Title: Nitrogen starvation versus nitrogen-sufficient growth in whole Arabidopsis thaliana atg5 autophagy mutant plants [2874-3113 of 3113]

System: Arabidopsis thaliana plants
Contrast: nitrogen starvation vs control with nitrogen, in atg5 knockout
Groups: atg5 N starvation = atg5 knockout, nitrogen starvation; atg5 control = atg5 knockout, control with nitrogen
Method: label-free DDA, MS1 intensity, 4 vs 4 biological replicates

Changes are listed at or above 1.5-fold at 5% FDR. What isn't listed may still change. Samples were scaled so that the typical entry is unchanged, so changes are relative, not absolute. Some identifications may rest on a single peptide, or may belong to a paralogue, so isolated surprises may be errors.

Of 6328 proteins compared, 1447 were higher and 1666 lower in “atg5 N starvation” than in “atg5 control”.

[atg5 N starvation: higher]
At1g55090 (Glutamine-dependent NAD(+) synthetase) [Q9C723]: 1.5×, 4/4 agree, q=5e-05
PBD2 (Proteasome subunit beta type-2-B) [O24633]: 1.5×, 4/4 agree, q=2e-05
At5g57700 (Sialidase domain-containing protein) [AT5G57700]: 1.5×, 4/4 agree, q=0.0004
At1g51160 (Trafficking protein particle complex subunit) [AT1G51160]: 1.5×, 4/4 agree, q=0.003
AT5G56350.1: 1.5×, 4/4 agree, q=4e-05
PAF1 (Proteasome subunit alpha type-1-A) [P34066]: 1.5×, 4/4 agree, q=2e-05
MitHPPK/DHPS (Folate synthesis bifunctional protein, mitochondrial) [Q9SZV3]: 1.5×, 4/4 agree, q=0.0003
PFD6 (Prefoldin subunit 6) [Q2HIK4]: 1.5×, 4/4 agree, q=3e-05
At5g56910 (Cystatin/monellin superfamily protein) [AT5G56910]: 1.5×, 4/4 agree, q=0.02
At2g29670 (Uncharacterized protein At2g29670) [AT2G29670]: 1.5×, 4/4 agree, q=0.03
PHOX3 (Protein PHOX3) [F4K487]: 1.5×, 4/4 agree, q=0.0005
NRPB1 (DNA-directed RNA polymerase II subunit RPB1) [P18616]: 1.5×, 4/4 agree, q=0.003

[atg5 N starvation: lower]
At5g24840 (tRNA (guanine-N(7)-)-methyltransferase) [Q8GXB7]: 1.7×, 4/4 agree, q=0.0004
VDE1 (Violaxanthin de-epoxidase, chloroplastic) [Q39249]: 1.7×, 4/4 agree, q=0.001
At5g11340 (N-terminal acetyltransferase 50) [AT5G11340]: 1.7×, 4/4 agree, q=0.0001
TTM3 (Triphosphate tunnel metalloenzyme 3) [Q9SIY3]: 1.7×, 4/4 agree, q=0.0008
At2g25830 (Probable transcriptional regulatory protein At2g25830) [O82314]: 1.7×, 4/4 agree, q=2e-05
At1g23280 (Protein MAK16 homolog) [AT1G23280]: 1.7×, 4/4 agree, q=0.005
STR9 (Rhodanese-like domain-containing protein 9, chloroplastic) [O48529]: 1.7×, 4/4 agree, q=0.01
DEK3 (DEK domain-containing chromatin-associated protein 3) [Q9SUA1]: 1.7×, 4/4 agree, q=5e-06
UPP (Uracil phosphoribosyltransferase, chloroplastic) [Q9M336]: 1.7×, 4/4 agree, q=7e-06
XTH16 (Probable xyloglucan endotransglucosylase/hydrolase protein 16) [Q8LG58]: 1.7×, 4/4 agree, q=0.02
At2g30880 (Uncharacterized protein At2g30880) [AT2G30880]: 1.7×, 4/4 agree, q=0.002
MIC10 (MICOS complex subunit MIC10) [Q8LAJ9]: 1.7×, 4/4 agree, q=0.002
UGE1 (Bifunctional UDP-glucose 4-epimerase and UDP-xylose 4-epimerase 1) [Q42605]: 1.7×, 4/4 agree, q=0.0003
DUT (Deoxyuridine 5'-triphosphate nucleotidohydrolase) [Q9STG6]: 1.7×, 4/4 agree, q=0.009
At4g36680 (Small ribosomal subunit protein mL103 (rPPR7)) [Q9M065]: 1.7×, 4/4 agree, q=4e-05
NRPA2 (DNA-directed RNA polymerase I subunit 2) [F4I366]: 1.7×, 4/4 agree, q=2e-05
At1g19130 (RmlC-like jelly roll fold protein) [AT1G19130]: 1.7×, 4/4 agree, q=5e-06
GDH3 (Glycine cleavage system H protein 3, mitochondrial) [Q9LQL0]: 1.7×, 4/4 agree, q=0.0001
SYP122 (Syntaxin-122) [Q9SVC2]: 1.7×, 4/4 agree, q=2e-05
SEC24B (Protein transport protein SEC24 B) [Q9M291]: 1.7×, 4/4 agree, q=0.0002
At5g52190 (At5g52190) [AT5G52190]: 1.7×, 4/4 agree, q=0.0003
AT1G15820.1 (light harvesting complex photosystem II subunit 6): 1.7×, 4/4 agree, q=0.006
PHS1 (Alpha-glucan phosphorylase 1) [Q9LIB2]: 1.7×, 4/4 agree, q=7e-06
At4g38370 (Phosphoglycerate mutase family protein) [AT4G38370]: 1.7×, 4/4 agree, q=0.0001
At5g15910 (NAD(P)-binding Rossmann-fold superfamily protein) [AT5G15910]: 1.7×, 4/4 agree, q=0.006
RAE1 (Protein RAE1) [Q38942]: 1.7×, 4/4 agree, q=0.003
HMGB4 (High mobility group B protein 4) [Q42344]: 1.7×, 4/4 agree, q=0.0006
At3g59980 ((thale cress) hypothetical protein) [AT3G59980]: 1.7×, 4/4 agree, q=7e-05
ENODL2 (Early nodulin-like protein 2) [Q9T076]: 1.7×, 4/4 agree, q=4e-05
MS3 (5-methyltetrahydropteroyltriglutamate--homocysteine methyltransferase 3, chloroplastic) [Q0WNZ5]: 1.7×, 4/4 agree, q=0.002
At5g66550 (Maf-like protein) [AT5G66550]: 1.7×, 4/4 agree, q=0.03
At5g38460 (Probable dolichyl pyrophosphate Man9GlcNAc2 alpha-1,3-glucosyltransferase) [Q9FF17]: 1.7×, 4/4 agree, q=0.003
U2AF65B (Splicing factor U2af large subunit B) [Q8L716]: 1.7×, 4/4 agree, q=0.002
AHB2 (Anaerobic nitrite reductase AHB2) [O24521]: 1.7×, 4/4 agree, q=3e-05
HCF136 (Photosystem II stability/assembly factor HCF136, chloroplastic) [O82660]: 1.7×, 4/4 agree, q=0.002
FAP3 (Fatty-acid-binding protein 3, chloroplastic) [Q9C8L2]: 1.7×, 4/4 agree, q=0.0001
GASA1 (Gibberellin-regulated protein 1) [P46689]: 1.7×, 4/4 agree, q=0.004
At1g02020 (Nitroreductase family protein) [AT1G02020]: 1.7×, 4/4 agree, q=0.02
PSAF (Photosystem I reaction center subunit III, chloroplastic) [Q9SHE8]: 1.7×, 4/4 agree, q=0.002
AT5G17170.1 (enhancer of sos3-1): 1.7×, 4/4 agree, q=0.004
JJJ1 (DNAJ protein JJJ1 homolog) [Q9C911]: 1.7×, 4/4 agree, q=0.0009
At1g33780 (Electron transporter, putative (DUF179)) [AT1G33780]: 1.7×, 4/4 agree, q=0.001
AT5G17270.1: 1.7×, 4/4 agree, q=0.0004
GATC (Glutamyl-tRNA(Gln) amidotransferase subunit C, chloroplastic/mitochondrial) [F4JV80]: 1.7×, 4/4 agree, q=0.0004
GNL1 (ARF guanine-nucleotide exchange factor GNL1) [Q9FLY5]: 1.7×, 4/4 agree, q=0.0001
LHCB1.3 (Chlorophyll a-b binding protein 1, chloroplastic) [P04778]: 1.7×, 4/4 agree, q=0.01
At5g59250 (D-xylose-proton symporter-like 3, chloroplastic) [Q0WWW9]: 1.7×, 4/4 agree, q=4e-06
RPS24B (Small ribosomal subunit protein eS24y) [Q8LC83]: 1.7×, 4/4 agree, q=0.006
At1g63810 (Nucleolar protein) [AT1G63810]: 1.7×, 4/4 agree, q=0.04
At5g23110 (Uncharacterized protein At5g23110) [AT5G23110]: 1.7×, 4/4 agree, q=0.01
TPLATE (Protein TPLATE) [F4J8D3]: 1.7×, 4/4 agree, q=8e-05
At2g11000 (MAK10 homologue) [AT2G11000]: 1.7×, 4/4 agree, q=0.01
At1g29030 (Apoptosis inhibitory protein 5 (API5)) [AT1G29030]: 1.7×, 4/4 agree, q=0.03
At4g38890 (tRNA-dihydrouridine(47) synthase [NAD(P)(+)]-like) [Q9T0J6]: 1.7×, 4/4 agree, q=0.0002
psaC (Photosystem I iron-sulfur center) [P62090]: 1.7×, 4/4 agree, q=0.0007
CuAOzeta (Amine oxidase [copper-containing] zeta, peroxisomal) [Q8L866]: 1.7×, 4/4 agree, q=0.0002
PDH-E1 BETA (Pyruvate dehydrogenase E1 component subunit beta-2, chloroplastic) [Q9C6Z3]: 1.7×, 4/4 agree, q=0.0004
SHM3 (Serine hydroxymethyltransferase 3, chloroplastic) [Q94JQ3]: 1.7×, 4/4 agree, q=4e-06
At4g01700 (Glycoside hydrolase family 19 catalytic domain-containing protein) [AT4G01700]: 1.7×, 4/4 agree, q=0.02
At1g09150 ((thale cress) hypothetical protein) [AT1G09150]: 1.7×, 4/4 agree, q=3e-05
ECT2 (YTH domain-containing protein ECT2) [Q9LJE5]: 1.7×, 4/4 agree, q=4e-05
At4g02480 (Uncharacterized protein At4g02480) [AT4G02480]: 1.7×, 4/4 agree, q=0.005
SBE2.2 (1,4-alpha-glucan-branching enzyme 2-2, chloroplastic/amyloplastic) [Q9LZS3]: 1.7×, 4/4 agree, q=0.001
PGDH3 (D-3-phosphoglycerate dehydrogenase 3, chloroplastic) [Q9LT69]: 1.7×, 4/4 agree, q=0.02
At1g22430 (Alcohol dehydrogenase-like 1) [Q9SK86]: 1.7×, 4/4 agree, q=4e-05
AT2G30200.1 (EMBRYO DEFECTIVE 3147, malonyl CoA-ACP malonyltransferase): 1.7×, 4/4 agree, q=1e-05
GDH1 (Glycine cleavage system H protein 1, mitochondrial) [P25855]: 1.6×, 4/4 agree, q=0.0001
At1g48460 (Uncharacterized protein) [AT1G48460]: 1.6×, 4/4 agree, q=0.02
At5g41770 (Crooked neck protein, putative / cell cycle protein) [AT5G41770]: 1.6×, 4/4 agree, q=6e-05
At3g05520 (F-actin-capping protein subunit alpha) [O82631]: 1.6×, 4/4 agree, q=0.0004
AT3G15690.2 (biotin/lipoyl attachment domain containing 3, BCCP-Like Protein 2): 1.6×, 4/4 agree, q=0.0008
NUDT23 (Nudix hydrolase 23, chloroplastic) [P93740]: 1.6×, 4/4 agree, q=0.0002
BHLH125 (Transcription factor bHLH125) [Q9LQ08]: 1.6×, 4/4 agree, q=0.003
GDH2 (Glutamate dehydrogenase 2) [Q38946]: 1.6×, 4/4 agree, q=0.0004
At1g27595 (Symplekin) [AT1G27595]: 1.6×, 3/3 agree, q=0.01
At3g49470 (Nascent polypeptide-associated complex subunit alpha-like protein 2) [Q94JX9]: 1.6×, 4/4 agree, q=8e-06
RPS27B (Small ribosomal subunit protein eS27y) [Q9M2F1]: 1.6×, 4/4 agree, q=0.0001
At5g11560 (ER membrane protein complex subunit 1) [AT5G11560]: 1.6×, 4/4 agree, q=0.02
SEC3A (Exocyst complex component SEC3A) [Q9SX85]: 1.6×, 4/4 agree, q=0.004
AT3G14900.1 (EMBRYO DEFECTIVE 3120): 1.6×, 4/4 agree, q=0.0008
YBEY (Endoribonuclease YBEY, chloroplastic) [Q8L5Z4]: 1.6×, 4/4 agree, q=0.002
PRS2 (Ribose-phosphate pyrophosphokinase 2, chloroplastic) [Q42583]: 1.6×, 4/4 agree, q=0.008
CHX17 (Cation/H(+) antiporter 17) [Q9SUQ7]: 1.6×, 4/4 agree, q=0.0006
RPS5A (Small ribosomal subunit protein uS7z) [Q9ZUT9]: 1.6×, 4/4 agree, q=0.0008
At1g19530 (RGA Target 1) [AT1G19530]: 1.6×, 4/4 agree, q=0.002
TRXM2 (Thioredoxin M2, chloroplastic) [Q9SEU8]: 1.6×, 4/4 agree, q=2e-05
At4g27700 (Rhodanese-like domain-containing protein 14, chloroplastic) [Q94A65]: 1.6×, 4/4 agree, q=0.008
UGT72E1 (UDP-glycosyltransferase 72E1) [Q94A84]: 1.6×, 4/4 agree, q=0.0006
RFC2 (Replication factor C subunit 2) [Q9CAM7]: 1.6×, 4/4 agree, q=0.003
JAL11 (Jacalin-related lectin 11) [Q5XF82]: 1.6×, 4/4 agree, q=0.0001
At5g15610 (Uncharacterized protein At5g15610) [AT5G15610]: 1.6×, 4/4 agree, q=0.0004
At5g48840 (Pantoate--beta-alanine ligase) [Q9FKB3]: 1.6×, 4/4 agree, q=0.003
SCL30 (Serine/arginine-rich SC35-like splicing factor SCL30) [Q8L3X8]: 1.6×, 4/4 agree, q=0.0003
RER1 (Protein RETICULATA-RELATED 1, chloroplastic) [Q9FGP9]: 1.6×, 4/4 agree, q=0.04
KIN2 (Stress-induced protein KIN2) [P31169]: 1.6×, 4/4 agree, q=0.0009
At2g23120 (Expressed protein) [AT2G23120]: 1.6×, 4/4 agree, q=0.01
At4g01860 (At4g01860) [AT4G01860]: 1.6×, 4/4 agree, q=0.04
NFS2 (Cysteine desulfurase 1, chloroplastic) [Q93WX6]: 1.6×, 4/4 agree, q=0.009
IMDH3 (3-isopropylmalate dehydrogenase 3, chloroplastic) [Q9SA14]: 1.6×, 4/4 agree, q=2e-05
At1g73180 (Eukaryotic translation initiation factor 2A) [AT1G73180]: 1.6×, 4/4 agree, q=6e-05
SMD3A (Small nuclear ribonucleoprotein SmD3a) [Q9S7E6]: 1.6×, 4/4 agree, q=0.0005
FKBP20-2 (Peptidyl-prolyl cis-trans isomerase FKBP20-2, chloroplastic) [Q0WRJ7]: 1.6×, 3/3 agree, q=0.01
BRR2C (DExH-box ATP-dependent RNA helicase DExH14) [Q9FNQ1]: 1.6×, 4/4 agree, q=0.004
GGR (Heterodimeric geranylgeranyl pyrophosphate synthase small subunit, chloroplastic) [Q39108]: 1.6×, 4/4 agree, q=0.0003
PREP1 (Presequence protease 1, chloroplastic/mitochondrial) [Q9LJL3]: 1.6×, 4/4 agree, q=1e-05
CTPA2 (Carboxyl-terminal-processing peptidase 2, chloroplastic) [O23614]: 1.6×, 4/4 agree, q=0.004
AT3G12670.1 (CTP synthase 2, embryo defective 2742): 1.6×, 4/4 agree, q=5e-05
At4g37550 (Acetamidase/Formamidase family protein) [AT4G37550]: 1.6×, 4/4 agree, q=7e-05
PDIL5-4 (Protein disulfide-isomerase 5-4) [Q9T042]: 1.6×, 4/4 agree, q=0.01
OASB (Cysteine synthase, chloroplastic/chromoplastic) [P47999]: 1.6×, 4/4 agree, q=2e-05
P5CSA (Delta-1-pyrroline-5-carboxylate synthase A) [P54887]: 1.6×, 4/4 agree, q=0.002
PDX13 (Pyridoxal 5'-phosphate synthase subunit PDX1.3) [Q8L940]: 1.6×, 4/4 agree, q=2e-06
SRK2D (Serine/threonine-protein kinase SRK2D) [Q39192]: 1.6×, 4/4 agree, q=5e-05
AT4G38810.2 (CALCIUM SENSOR): 1.6×, 4/4 agree, q=0.0002
CYP37 (Peptidyl-prolyl cis-trans isomerase CYP37, chloroplastic) [P82869]: 1.6×, 4/4 agree, q=0.004
CPN10-2 (10 kDa chaperonin 2, chloroplastic) [O80504]: 1.6×, 4/4 agree, q=4e-06
LYSA1 (Diaminopimelate decarboxylase 1, chloroplastic) [Q949X7]: 1.6×, 4/4 agree, q=0.0001
RPS5B (Small ribosomal subunit protein uS7y) [P51427]: 1.6×, 4/4 agree, q=1e-05
GAPA1 (Glyceraldehyde-3-phosphate dehydrogenase GAPA1, chloroplastic) [P25856]: 1.6×, 4/4 agree, q=0.0002
RNU1 (U1 small nuclear ribonucleoprotein 70 kDa) [Q42404]: 1.6×, 4/4 agree, q=0.007
TL29 (Thylakoid lumenal 29 kDa protein, chloroplastic) [P82281]: 1.6×, 4/4 agree, q=0.005
PUX1 (Plant UBX domain-containing protein 1) [Q9LK22]: 1.6×, 4/4 agree, q=0.002
HY2 (Phytochromobilin:ferredoxin oxidoreductase, chloroplastic) [Q9SR43]: 1.6×, 4/4 agree, q=0.004
FTSZ1 (Cell division protein FtsZ homolog 1, chloroplastic) [Q42545]: 1.6×, 4/4 agree, q=4e-05
PAT1H1 (Protein PAT1 homolog 1) [F4J077]: 1.6×, 4/4 agree, q=0.02
At5g28840 (GDP-mannose 3,5-epimerase) [Q93VR3]: 1.6×, 4/4 agree, q=1e-05
At2g25970 (K Homology domain-containing protein) [AT2G25970]: 1.6×, 4/4 agree, q=0.007
FTIP4 (FT-interacting protein 4) [Q9C8H3]: 1.6×, 4/4 agree, q=0.006
At5g15980 (Small ribosomal subunit protein mS81 (rPPR8)) [Q8LPF1]: 1.6×, 4/4 agree, q=0.0003
LIF2 (Heterogeneous nuclear ribonucleoprotein Q) [Q9ASP6]: 1.6×, 4/4 agree, q=5e-05
At2g44920 (Thylakoid lumenal 15 kDa protein 1, chloroplastic) [O22160]: 1.6×, 4/4 agree, q=0.0006
LACS1 (Long chain acyl-CoA synthetase 1) [O22898]: 1.6×, 4/4 agree, q=0.004
TIF4A-3 (Eukaryotic initiation factor 4A-3) [Q9CAI7]: 1.6×, 4/4 agree, q=3e-05
At1g64880 (S5 DRBM domain-containing protein) [AT1G64880]: 1.6×, 4/4 agree, q=0.0004
At1g15860 (Defective in cullin neddylation protein) [AT1G15860]: 1.6×, 4/4 agree, q=0.0006
At1g21350 (At1g21350) [AT1G21350]: 1.6×, 4/4 agree, q=0.0009
GLO2 (Glycolate oxidase 2) [Q9LRS0]: 1.6×, 4/4 agree, q=0.0002
TS1 (Threonine synthase 1, chloroplastic) [Q9S7B5]: 1.6×, 4/4 agree, q=8e-06
At4g09620 (Uncharacterized protein At4g09620) [AT4G09620]: 1.6×, 4/4 agree, q=0.0004
XTH7 (Probable xyloglucan endotransglucosylase/hydrolase protein 7) [Q8LER3]: 1.6×, 4/4 agree, q=0.003
SIA1 (Sialyltransferase-like protein 1) [Q8VZJ0]: 1.6×, 4/4 agree, q=0.01
RH20 (DEAD-box ATP-dependent RNA helicase 20) [Q9C718]: 1.6×, 4/4 agree, q=0.0003
MAP65-1 (65-kDa microtubule-associated protein 1) [Q9FLP0]: 1.6×, 4/4 agree, q=0.0002
At5g17570 (TatD related DNase) [AT5G17570]: 1.6×, 4/4 agree, q=0.01
RLT1 (Homeobox-DDT domain protein RLT1) [F4HY56]: 1.6×, 4/4 agree, q=0.006
At4g01870 (TolB protein-like protein) [AT4G01870]: 1.6×, 4/4 agree, q=0.0002
FKFBP (6-phosphofructo-2-kinase/fructose-2,6-bisphosphatase) [Q9MB58]: 1.6×, 4/4 agree, q=0.0001
At5g58100 (Transmembrane protein) [AT5G58100]: 1.6×, 4/4 agree, q=0.01
PABN1 (Polyadenylate-binding protein 1) [Q93VI4]: 1.6×, 4/4 agree, q=0.01
PSAE1 (Photosystem I reaction center subunit IV A, chloroplastic) [Q9S831]: 1.6×, 4/4 agree, q=0.05
At4g32050 (Neurochondrin family protein) [AT4G32050]: 1.6×, 4/4 agree, q=0.0002
ABCF1 (ABC transporter F family member 1) [Q9FJH6]: 1.6×, 4/4 agree, q=2e-05
LIP2P (Octanoyltransferase LIP2p, chloroplastic) [Q948J9]: 1.6×, 4/4 agree, q=0.008
AT5G01400.1 (ENHANCED SILENCING PHENOTYPE 4): 1.6×, 4/4 agree, q=0.01
STIPL1 (Septin and tuftelin-interacting protein 1 homolog 1) [Q9SHG6]: 1.6×, 3/3 agree, q=0.04
ndhM (NAD(P)H-quinone oxidoreductase subunit M, chloroplastic) [Q2V2S7]: 1.6×, 4/4 agree, q=0.01
At3g49055 (Uncharacterized protein At3g49055) [Q5XVA8]: 1.6×, 4/4 agree, q=0.002
At5g28740 (Uncharacterized protein) [AT5G28740]: 1.6×, 4/4 agree, q=0.005
PIP1-2 (Aquaporin PIP1-2) [Q06611]: 1.6×, 4/4 agree, q=0.004
At1g25520 (GDT1-like protein 4) [Q9C6M1]: 1.6×, 4/4 agree, q=0.0007
TIM10 (Mitochondrial import inner membrane translocase subunit TIM10) [Q9ZW33]: 1.6×, 4/4 agree, q=0.0003
POB1 (BTB/POZ domain-containing protein POB1) [Q9FPW6]: 1.6×, 3/3 agree, q=0.05
PSBS (Photosystem II 22 kDa protein, chloroplastic) [Q9XF91]: 1.6×, 4/4 agree, q=0.04
At1g54780 (UPF0603 protein At1g54780, chloroplastic) [Q9ZVL6]: 1.5×, 4/4 agree, q=0.006
UPF3 (Regulator of nonsense transcripts UPF3) [Q9FVW4]: 1.5×, 4/4 agree, q=0.001
PSB28 (Photosystem II reaction center PSB28 protein, chloroplastic) [Q8W0Y8]: 1.5×, 4/4 agree, q=0.0001
At2g40800 (AtTim21-like 1) [AT2G40800]: 1.5×, 4/4 agree, q=0.002
COG0212 (5-formyltetrahydrofolate cyclo-ligase-like protein COG0212) [Q9SRE0]: 1.5×, 4/4 agree, q=0.01
At5g27990 (Pre-rRNA-processing protein TSR2) [AT5G27990]: 1.5×, 4/4 agree, q=0.0003
MPK15 (Mitogen-activated protein kinase 15) [Q9C9U4]: 1.5×, 4/4 agree, q=0.02
At4g39880 (Large ribosomal subunit protein uL23m) [AT4G39880]: 1.5×, 4/4 agree, q=0.004
ADF1 (Actin-depolymerizing factor 1) [Q39250]: 1.5×, 4/4 agree, q=0.0007
At1g47710 (Serpin-ZX) [Q9S7T8]: 1.5×, 4/4 agree, q=0.0007
At4g23620 (Ribosomal protein L25/Gln-tRNA synthetase, anti-codon-binding domain-containing protein) [AT4G23620]: 1.5×, 4/4 agree, q=0.002
ACX1.2 (Putative peroxisomal acyl-coenzyme A oxidase 1.2) [Q9ZQP2]: 1.5×, 4/4 agree, q=0.009
HMGB5 (High mobility group B protein 5) [O49597]: 1.5×, 4/4 agree, q=0.01
PPD1 (PsbP domain-containing protein 1, chloroplastic) [O23403]: 1.5×, 4/4 agree, q=0.02
AT2G39210.1 (PICLORAM RESISTANT30): 1.5×, 4/4 agree, q=0.01
At1g07440 (Tropinone reductase homolog At1g07440) [P0DKI3]: 1.5×, 4/4 agree, q=0.0006
At3g52570 (AT3g52570/F22O6_50) [AT3G52570]: 1.5×, 4/4 agree, q=0.009
OST1B (Dolichyl-diphosphooligosaccharide--protein glycosyltransferase subunit 1B) [Q9ZUA0]: 1.5×, 4/4 agree, q=0.02
NAP1;3 (Nucleosome assembly protein 1;3) [Q94K07]: 1.5×, 4/4 agree, q=0.0001
SIR (Assimilatory sulfite reductase (ferredoxin), chloroplastic) [Q9LZ66]: 1.5×, 4/4 agree, q=3e-06
IBR3 (Probable acyl-CoA dehydrogenase IBR3) [Q8RWZ3]: 1.5×, 4/4 agree, q=0.0001
CYP20-1 (Peptidyl-prolyl cis-trans isomerase CYP20-1) [Q9SP02]: 1.5×, 4/4 agree, q=6e-05
At1g50920 (Nucleolar GTP-binding protein 1) [Q9C6I8]: 1.5×, 4/4 agree, q=0.0002
CUL3A (Cullin-3A) [Q9ZVH4]: 1.5×, 4/4 agree, q=0.0007
At5g11330 (FAD-binding domain-containing protein) [AT5G11330]: 1.5×, 4/4 agree, q=0.002
DRP1A (Phragmoplastin DRP1A) [P42697]: 1.5×, 4/4 agree, q=6e-05
HP30-1 (Chloroplastic import inner membrane translocase subunit HP30-1) [Q9SCK3]: 1.5×, 4/4 agree, q=0.002
TIM23-2 (Mitochondrial import inner membrane translocase subunit TIM23-2) [Q38820]: 1.5×, 4/4 agree, q=0.009
PKP2 (Plastidial pyruvate kinase 2) [Q9FLW9]: 1.5×, 4/4 agree, q=7e-06
RPP2A (Large ribosomal subunit protein P2z) [P51407]: 1.5×, 4/4 agree, q=0.0003
OEP21A (Outer envelope pore protein 21A, chloroplastic) [Q6ID99]: 1.5×, 4/4 agree, q=0.03
LUH (Transcriptional corepressor LEUNIG_HOMOLOG) [O48847]: 1.5×, 4/4 agree, q=0.006
ARP4 (Actin-related protein 4) [Q84M92]: 1.5×, 4/4 agree, q=0.0006
FTSH5 (ATP-dependent zinc metalloprotease FTSH 5, chloroplastic) [Q9FH02]: 1.5×, 4/4 agree, q=0.003
EIF6-2 (Eukaryotic translation initiation factor 6-2) [Q9M060]: 1.5×, 4/4 agree, q=0.003
UPL3 (E3 ubiquitin-protein ligase UPL3) [Q6WWW4]: 1.5×, 4/4 agree, q=0.005
HPR (Glycerate dehydrogenase HPR, peroxisomal) [Q9C9W5]: 1.5×, 4/4 agree, q=0.002
At4g24270 (EMBRYO DEFECTIVE 140) [AT4G24270]: 1.5×, 4/4 agree, q=0.007
At3g07810 (Putative RNA-binding protein) [AT3G07810]: 1.5×, 4/4 agree, q=0.007
At3g02220 (Small acidic-like protein) [AT3G02220]: 1.5×, 4/4 agree, q=0.01
LYSA2 (Diaminopimelate decarboxylase 2, chloroplastic) [Q94A94]: 1.5×, 4/4 agree, q=8e-06
CLPC1 (Chaperone protein ClpC1, chloroplastic) [Q9FI56]: 1.5×, 4/4 agree, q=5e-06
NSN1 (Guanine nucleotide-binding protein-like NSN1) [Q9M8Z5]: 1.5×, 4/4 agree, q=0.0006
HISN8 (Histidinol dehydrogenase, chloroplastic) [Q9C5U8]: 1.5×, 4/4 agree, q=2e-05
SUFE1 (SufE-like protein 1, chloroplastic/mitochondrial) [Q84W65]: 1.5×, 4/4 agree, q=3e-05
DEX1 (Protein DEFECTIVE IN EXINE FORMATION 1) [F4IYM4]: 1.5×, 4/4 agree, q=0.003
At3g56120 (tRNA (guanine(37)-N(1))-methyltransferase 1) [Q93YU6]: 1.5×, 4/4 agree, q=0.04
AP5M (AP-5 complex subunit mu) [Q8W0Z6]: 1.5×, 4/4 agree, q=0.04
RBG7 (Glycine-rich RNA-binding protein 7) [Q03250]: 1.5×, 4/4 agree, q=0.001
RPL7D (Large ribosomal subunit protein uL30w) [Q9LHP1]: 1.5×, 4/4 agree, q=0.0002
KAS2 (3-oxoacyl-[acyl-carrier-protein] synthase II, chloroplastic) [Q9C9P4]: 1.5×, 4/4 agree, q=5e-05
BRO1 (Vacuolar-sorting protein BRO1) [F4HXZ1]: 1.5×, 4/4 agree, q=0.0003
RNS3 (Ribonuclease 3) [P42815]: 1.5×, 4/4 agree, q=0.0003
PAB (Protein IN CHLOROPLAST ATPASE BIOGENESIS, chloroplastic) [Q94JY0]: 1.5×, 4/4 agree, q=0.004
AT3G56430.1 (AtTim21-like 2): 1.5×, 4/4 agree, q=0.03
PSAE2 (Photosystem I reaction center subunit IV B, chloroplastic) [Q9S714]: 1.5×, 4/4 agree, q=0.01
RIBA2 (Monofunctional riboflavin biosynthesis protein RIBA 2, chloroplastic) [Q6NLQ7]: 1.5×, 4/4 agree, q=0.001
BTF3 (Basic transcription factor 3) [Q9SMW7]: 1.5×, 4/4 agree, q=7e-05
PPI1 (Proton pump-interactor 1) [O23144]: 1.5×, 4/4 agree, q=0.003
At4g01290 (Conserved Binding of eIF4E 1) [AT4G01290]: 1.5×, 4/4 agree, q=0.004
FOLB2 (Dihydroneopterin aldolase 2) [Q9FM54]: 1.5×, 4/4 agree, q=0.02
SRP14 (Signal recognition particle 14 kDa protein) [O04421]: 1.5×, 4/4 agree, q=0.02
At5g51840 (RAB6-interacting golgin) [AT5G51840]: 1.5×, 4/4 agree, q=0.04
At2g18990 (Thioredoxin domain-containing protein 9 homolog) [O64628]: 1.5×, 4/4 agree, q=9e-05
At1g72640 (At1g72640) [AT1G72640]: 1.5×, 4/4 agree, q=0.0007